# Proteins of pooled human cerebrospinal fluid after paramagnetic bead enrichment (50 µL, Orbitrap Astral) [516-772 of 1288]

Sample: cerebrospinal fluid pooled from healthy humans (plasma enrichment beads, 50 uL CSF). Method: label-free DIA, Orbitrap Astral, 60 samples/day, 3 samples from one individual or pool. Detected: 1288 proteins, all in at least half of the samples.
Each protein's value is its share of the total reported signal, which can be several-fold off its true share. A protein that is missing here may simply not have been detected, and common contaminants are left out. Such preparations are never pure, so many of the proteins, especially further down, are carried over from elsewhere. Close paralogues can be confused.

* MRC1 – Macrophage mannose receptor 1 [66 ppm]
* COL12A1 – Collagen alpha-1(XII) chain [66 ppm]
* SELL – L-selectin [66 ppm]
* STX12 – Syntaxin-12 [66 ppm]
* HSPA13 – Heat shock 70 kDa protein 13 [65 ppm]
* IGKV3D-15 – Immunoglobulin kappa variable 3D-15 [64 ppm]
* VIM – Vimentin [64 ppm]
* TNR – Tenascin-R [64 ppm]
* VCL – Vinculin [64 ppm]
* FBN1 – Fibrillin-1 [64 ppm]
* VAPA – Vesicle-associated membrane protein-associated protein A [64 ppm]
* CDH13 – Cadherin-13 [63 ppm]
* SPOCK3 – Testican-3 [63 ppm]
* MYOC – Myocilin [63 ppm]
* CRP – C-reactive protein [62 ppm]
* TXN – Thioredoxin [62 ppm]
* CLUL1 – Clusterin-like protein 1 [62 ppm]
* YWHAB – 14-3-3 protein beta/alpha [62 ppm]
* FLNC – Filamin-C [62 ppm]
* HEG1 – Protein HEG homolog 1 [61 ppm]
* ENPP6 – Glycerophosphocholine cholinephosphodiesterase ENPP6 [61 ppm]
* CHRDL1 – Chordin-like protein 1 [61 ppm]
* GASK1B – Golgi-associated kinase 1B [61 ppm]
* TRHDE – Thyrotropin-releasing hormone-degrading ectoenzyme [61 ppm]
* SIAE – Sialate O-acetylesterase [61 ppm]
* ST13 – Hsc70-interacting protein [61 ppm]
* DLD – Dihydrolipoyl dehydrogenase, mitochondrial [60 ppm]
* LRP11 – Low-density lipoprotein receptor-related protein 11 [60 ppm]
* PROC – Vitamin K-dependent protein C [60 ppm]
* ISLR2 – Immunoglobulin superfamily containing leucine-rich repeat protein 2 [60 ppm]
* HPR – Haptoglobin-related protein [59 ppm]
* MGP – Matrix Gla protein [59 ppm]
* CDH5 – Cadherin-5 [58 ppm]
* TMEM132E – Transmembrane protein 132E [58 ppm]
* VWF – von Willebrand factor [58 ppm]
* SPON2 – Spondin-2 [57 ppm]
* DIPK2B – Divergent protein kinase domain 2B [57 ppm]
* L1CAM – Neural cell adhesion molecule L1 [57 ppm]
* NTNG1 – Netrin-G1 [57 ppm]
* ADGRB1 – Adhesion G protein-coupled receptor B1 [57 ppm]
* ANKRD13B – Ankyrin repeat domain-containing protein 13B [57 ppm]
* TAFA5 – Chemokine-like protein TAFA-5 [56 ppm]
* VSIG4 – V-set and immunoglobulin domain-containing protein 4 [56 ppm]
* NLGN2 – Neuroligin-2 [55 ppm]
* SORCS1 – VPS10 domain-containing receptor SorCS1 [55 ppm]
* P0DOX3 – Immunoglobulin delta heavy chain [55 ppm]
* H3C1/H3-3A/H3-4/… – Histone H3.1 [55 ppm]
* GMFB – Glia maturation factor beta [54 ppm]
* GDI2 – Rab GDP dissociation inhibitor beta [54 ppm]
* CHID1 – Chitinase domain-containing protein 1 [54 ppm]
* CELSR2 – Cadherin EGF LAG seven-pass G-type receptor 2 [54 ppm]
* NXPH4 – Neurexophilin-4 [54 ppm]
* ASPH – Aspartyl/asparaginyl beta-hydroxylase [54 ppm]
* POSTN – Periostin [54 ppm]
* ST8SIA3 – Alpha-N-acetylneuraminate alpha-2,8-sialyltransferase ST8SIA3 [54 ppm]
* GAP43 – Neuromodulin [54 ppm]
* CFHR3/CFHR4 – Complement factor H-related protein 3 [54 ppm]
* PIK3IP1 – Phosphoinositide-3-kinase-interacting protein 1 [54 ppm]
* ADGRL3 – Adhesion G protein-coupled receptor L3 [53 ppm]
* FUCA1 – Tissue alpha-L-fucosidase [53 ppm]
* PDIA4 – Protein disulfide-isomerase A4 [53 ppm]
* IGHV3-35 – Probable non-functional immunoglobulin heavy variable 3-35 [53 ppm]
* WDR1 – WD repeat-containing protein 1 [53 ppm]
* PI16 – Peptidase inhibitor 16 [53 ppm, detected in 2 of 3]
* CACNA2D3 – Voltage-dependent calcium channel subunit alpha-2/delta-3 [53 ppm]
* CEMIP – Cell migration-inducing and hyaluronan-binding protein [53 ppm]
* IGF2R – Cation-independent mannose-6-phosphate receptor [52 ppm]
* NPDC1 – Neural proliferation differentiation and control protein 1 [52 ppm]
* TIE1 – Tyrosine-protein kinase receptor Tie-1 [52 ppm]
* GALNT7 – N-acetylgalactosaminyltransferase 7 [52 ppm]
* TIMP4 – Metalloproteinase inhibitor 4 [52 ppm]
* NXPH2 – Neurexophilin-2 [51 ppm]
* HEXA – Beta-hexosaminidase subunit alpha [51 ppm]
* IGLV4-69 – Immunoglobulin lambda variable 4-69 [51 ppm]
* B3GALNT1 – UDP-GalNAc:beta-1,3-N-acetylgalactosaminyltransferase 1 [51 ppm]
* GALNT18 – Polypeptide N-acetylgalactosaminyltransferase 18 [51 ppm]
* SOD1 – Superoxide dismutase [Cu-Zn] [51 ppm]
* PCSK1 – Neuroendocrine convertase 1 [51 ppm]
* GPLD1 – Phosphatidylinositol-glycan-specific phospholipase D [51 ppm]
* DGCR2 – Integral membrane protein DGCR2/IDD [51 ppm]
* COL4A2 – Collagen alpha-2(IV) chain [50 ppm]
* TMEM132B – Transmembrane protein 132B [50 ppm]
* CDH4 – Cadherin-4 [50 ppm]
* MATN3 – Matrilin-3 [50 ppm]
* F13B – Coagulation factor XIII B chain [50 ppm]
* HK1 – Hexokinase-1 [49 ppm]
* COCH – Cochlin [49 ppm]
* QSOX2 – Sulfhydryl oxidase 2 [49 ppm]
* F13A1 – Coagulation factor XIII A chain [49 ppm]
* PODN – Podocan [49 ppm]
* SYT1 – Synaptotagmin-1 [49 ppm]
* MAP1LC3B2/MAP1LC3B – Microtubule-associated protein 1 light chain 3 beta 2 [49 ppm]
* SEMA4B – Semaphorin-4B [48 ppm]
* ITIH3 – Inter-alpha-trypsin inhibitor heavy chain H3 [48 ppm]
* CRYM – Ketimine reductase mu-crystallin [48 ppm]
* MANEAL – Glycoprotein endo-alpha-1,2-mannosidase-like protein [48 ppm]
* GALNT13 – Polypeptide N-acetylgalactosaminyltransferase 13 [47 ppm]
* COL28A1 – Collagen alpha-1(XXVIII) chain [47 ppm]
* SEMA3B – Semaphorin-3B [47 ppm]
* PFN1 – Profilin-1 [47 ppm]
* CKB – Creatine kinase B-type [46 ppm]
* STC2 – Stanniocalcin-2 [46 ppm]
* COLEC11 – Collectin-11 [46 ppm]
* SEMA3A – Semaphorin-3A [46 ppm]
* UBE2V2 – Ubiquitin-conjugating enzyme E2 variant 2 [46 ppm]
* ADAM22 – Disintegrin and metalloproteinase domain-containing protein 22 [46 ppm]
* STX7 – Syntaxin-7 [45 ppm]
* NID2 – Nidogen-2 [45 ppm]
* PCDH8 – Protocadherin-8 [45 ppm]
* MAN1B1 – Endoplasmic reticulum mannosyl-oligosaccharide 1,2-alpha-mannosidase [45 ppm]
* ANGPTL1 – Angiopoietin-related protein 1 [45 ppm]
* PCDHAC2 – Protocadherin alpha-C2 [45 ppm]
* LIPA – Lysosomal acid lipase/cholesteryl ester hydrolase [45 ppm]
* PCDHGC5 – Protocadherin gamma-C5 [45 ppm]
* ESD – S-formylglutathione hydrolase [45 ppm]
* SRPX – Sushi repeat-containing protein SRPX [44 ppm]
* TUBA1B/TUBA1A – Tubulin alpha-1B chain [44 ppm]
* PIGR – Polymeric immunoglobulin receptor [43 ppm]
* HSPA1A/HSPA1B/HSPA1L – Heat shock 70 kDa protein 1A [43 ppm]
* TNC – Tenascin [43 ppm]
* ST3GAL6 – Type 2 lactosamine alpha-2,3-sialyltransferase [43 ppm]
* GOT2 – Aspartate aminotransferase, mitochondrial [43 ppm]
* ATP1A1 – Sodium/potassium-transporting ATPase subunit alpha-1 [42 ppm]
* NDRG2 – Protein NDRG2 [42 ppm]
* B4GALNT1 – Beta-1,4 N-acetylgalactosaminyltransferase 1 [42 ppm]
* LRG1 – Leucine-rich alpha-2-glycoprotein [42 ppm]
* CORO1A – Coronin-1A [42 ppm]
* SIL1 – Nucleotide exchange factor SIL1 [42 ppm]
* GSTO1 – Glutathione S-transferase omega-1 [42 ppm]
* MFAP4 – Microfibril-associated glycoprotein 4 [42 ppm]
* PPIC – Peptidyl-prolyl cis-trans isomerase C [41 ppm]
* CHST1 – Carbohydrate sulfotransferase 1 [41 ppm]
* BCHE – Cholinesterase [41 ppm]
* HSPA2 – Heat shock-related 70 kDa protein 2 [41 ppm]
* ST8SIA5 – Alpha-2,8-sialyltransferase 8E [41 ppm]
* TGFB2 – Transforming growth factor beta-2 proprotein [41 ppm]
* ROBO2 – Roundabout homolog 2 [41 ppm]
* CAND1 – Cullin-associated NEDD8-dissociated protein 1 [41 ppm]
* SHH – Sonic hedgehog protein [41 ppm]
* SSC5D – Soluble scavenger receptor cysteine-rich domain-containing protein SSC5D [41 ppm]
* GLG1 – Golgi apparatus protein 1 [41 ppm]
* SERPINA10 – Protein Z-dependent protease inhibitor [41 ppm]
* EBI3 – Interleukin-27 subunit beta [41 ppm]
* CHI3L2 – Chitinase-3-like protein 2 [41 ppm]
* CSF1R – Macrophage colony-stimulating factor 1 receptor [41 ppm]
* CNTN6 – Contactin-6 [40 ppm]
* TKT – Transketolase [40 ppm]
* FGL2 – Fibroleukin [40 ppm]
* H1-5 – Histone H1.5 [40 ppm]
* GPI – Glucose-6-phosphate isomerase [40 ppm]
* PGAM1 – Phosphoglycerate mutase 1 [40 ppm]
* ADAMDEC1 – ADAM DEC1 [39 ppm]
* METRNL – Meteorin-like protein [39 ppm]
* LINGO3 – Leucine-rich repeat and immunoglobulin-like domain-containing nogo receptor-interacting protein 3 [39 ppm]
* PPP3CA – Protein phosphatase 3 catalytic subunit alpha [39 ppm]
* UBE2V1 – Ubiquitin-conjugating enzyme E2 variant 1 [39 ppm]
* STAB1 – Stabilin-1 [39 ppm]
* CD81 – CD81 antigen [39 ppm]
* IGSF21 – Immunoglobulin superfamily member 21 [39 ppm]
* DIPK1C – Divergent protein kinase domain 1C [38 ppm]
* HPRT1 – Hypoxanthine-guanine phosphoribosyltransferase [38 ppm]
* CTBS – Di-N-acetylchitobiase [38 ppm]
* CACNA2D1 – Voltage-dependent calcium channel subunit alpha-2/delta-1 [38 ppm]
* TXNDC5 – Thioredoxin domain-containing protein 5 [38 ppm]
* FSCN1 – Fascin [38 ppm]
* EXT2 – Exostosin-2 [38 ppm]
* EDIL3 – EGF-like repeat and discoidin I-like domain-containing protein 3 [38 ppm]
* MAN2B1 – Lysosomal alpha-mannosidase [38 ppm]
* ST6GALNAC1 – Alpha-N-acetylgalactosaminide alpha-2,6-sialyltransferase 1 [37 ppm]
* APMAP – Adipocyte plasma membrane-associated protein [37 ppm]
* HS6ST1 – Heparan-sulfate 6-O-sulfotransferase 1 [37 ppm]
* FABP5 – Fatty acid-binding protein 5 [37 ppm]
* LMAN2 – Vesicular integral-membrane protein VIP36 [37 ppm]
* SLITRK4 – SLIT and NTRK-like protein 4 [37 ppm]
* IMPA1 – Inositol monophosphatase 1 [36 ppm]
* TXNRD1 – Thioredoxin reductase 1, cytoplasmic [36 ppm]
* SLITRK2 – SLIT and NTRK-like protein 2 [36 ppm]
* TPM2/TPM4 – Tropomyosin beta chain [36 ppm]
* HBD – Hemoglobin subunit delta [36 ppm]
* ADAM23 – Disintegrin and metalloproteinase domain-containing protein 23 [35 ppm]
* GALNT1 – Polypeptide N-acetylgalactosaminyltransferase 1 [35 ppm]
* CHST10 – Carbohydrate sulfotransferase 10 [35 ppm]
* MXRA8 – Matrix remodeling-associated protein 8 [35 ppm]
* CD99 – CD99 antigen [35 ppm]
* S100A11 – Protein S100-A11 [35 ppm]
* IDS – Iduronate 2-sulfatase [35 ppm]
* VSTM2B – V-set and transmembrane domain-containing protein 2B [35 ppm]
* OLFM2 – Noelin-2 [35 ppm]
* FUCA2 – Plasma alpha-L-fucosidase [35 ppm]
* GALNT6 – Polypeptide N-acetylgalactosaminyltransferase 6 [35 ppm]
* NEU1 – Sialidase-1 [34 ppm]
* NOTCH3 – Neurogenic locus notch homolog protein 3 [34 ppm]
* DDAH1 – N(G),N(G)-dimethylarginine dimethylaminohydrolase 1 [34 ppm]
* S100A9 – Protein S100-A9 [34 ppm, detected in 2 of 3]
* CAPG – Macrophage-capping protein [34 ppm]
* NHERF1 – Na(+)/H(+) exchange regulatory cofactor NHE-RF1 [34 ppm]
* CAP1 – Adenylyl cyclase-associated protein 1 [34 ppm]
* EMILIN3 – EMILIN-3 [34 ppm]
* SEMA4D – Semaphorin-4D [34 ppm]
* TUBB – Tubulin beta chain [34 ppm]
* PDCD6IP – Programmed cell death 6-interacting protein [34 ppm]
* LGALS3 – Galectin-3 [34 ppm]
* C1QL3 – Complement C1q-like protein 3 [34 ppm]
* F11 – Coagulation factor XI [33 ppm]
* ALDH1A1 – Aldehyde dehydrogenase 1A1 [33 ppm]
* ADAM15 – Disintegrin and metalloproteinase domain-containing protein 15 [33 ppm]
* CDH11 – Cadherin-11 [33 ppm]
* PCDH1 – Protocadherin-1 [33 ppm]
* CADM1 – Cell adhesion molecule 1 [32 ppm]
* PENK – Proenkephalin-A [32 ppm]
* CLIC1 – Chloride intracellular channel protein 1 [32 ppm]
* PDGFA – Platelet-derived growth factor subunit A [32 ppm]
* KLK11 – Kallikrein-11 [32 ppm]
* THBS4/COMP – Thrombospondin-4 [32 ppm]
* CDH6 – Cadherin-6 [32 ppm]
* SUSD5 – Sushi domain-containing protein 5 [32 ppm, detected in 2 of 3]
* HMCN1 – Hemicentin-1 [32 ppm]
* C1QL1 – C1q-related factor [32 ppm]
* ATF6B – Cyclic AMP-dependent transcription factor ATF-6 beta [31 ppm]
* PDIA6 – Protein disulfide-isomerase A6 [31 ppm]
* CAMK2A – Calcium/calmodulin-dependent protein kinase type II subunit alpha [31 ppm]
* MDH2 – Malate dehydrogenase, mitochondrial [31 ppm]
* THSD4 – Thrombospondin type-1 domain-containing protein 4 [31 ppm]
* DHH – Desert hedgehog protein [31 ppm]
* SPRN – Shadow of prion protein [30 ppm]
* COL16A1 – Collagen alpha-1(XVI) chain [30 ppm]
* AHNAK – Neuroblast differentiation-associated protein AHNAK [30 ppm]
* B3GAT3 – Galactosylgalactosylxylosylprotein 3-beta-glucuronosyltransferase 3 [30 ppm]
* C1GALT1 – Glycoprotein-N-acetylgalactosamine 3-beta-galactosyltransferase 1 [30 ppm]
* GALNT11 – Polypeptide N-acetylgalactosaminyltransferase 11 [30 ppm]
* MANBA – Beta-mannosidase [30 ppm]
* TSKU – Tsukushi [30 ppm]
* MASP1 – Mannan-binding lectin serine protease 1 [30 ppm]
* PRDX5 – Peroxiredoxin-5, mitochondrial [29 ppm]
* ADAM11 – Disintegrin and metalloproteinase domain-containing protein 11 [29 ppm]
* GNAI2 – Guanine nucleotide-binding protein G(i) subunit alpha-2 [29 ppm]
* CBR1 – Carbonyl reductase [NADPH] 1 [29 ppm]
* MSTN – Growth/differentiation factor 8 [29 ppm]
* SEMA6B – Semaphorin-6B [29 ppm]
* MAN1A2 – Mannosyl-oligosaccharide 1,2-alpha-mannosidase IB [29 ppm]
* RAB1A/RAB1C/RAB1B – Ras-related protein Rab-1A [29 ppm]
* LAMA4 – Laminin subunit alpha-4 [29 ppm]
* CBLN4 – Cerebellin-4 [29 ppm]
* PCYOX1 – Prenylcysteine oxidase 1 [29 ppm]
* GALNT17 – Polypeptide N-acetylgalactosaminyltransferase 17 [29 ppm]
* SF3A1 – Splicing factor 3A subunit 1 [29 ppm]
* DPYSL2 – Dihydropyrimidinase-related protein 2 [28 ppm]
* METRN – Meteorin [28 ppm]
* MST1 – Hepatocyte growth factor-like protein [28 ppm]
* ADAMTS8 – A disintegrin and metalloproteinase with thrombospondin motifs 8 [28 ppm]
* CD209 – CD209 antigen [28 ppm]
* EMILIN2 – EMILIN-2 [28 ppm]
* EFNA3 – Ephrin-A3 [28 ppm]
* LAMA5 – Laminin subunit alpha-5 [28 ppm]
* OLFML1 – Olfactomedin-like protein 1 [28 ppm]
* ADAMTSL2 – ADAMTS-like protein 2 [27 ppm]
* SERPINB1 – Leukocyte elastase inhibitor [27 ppm]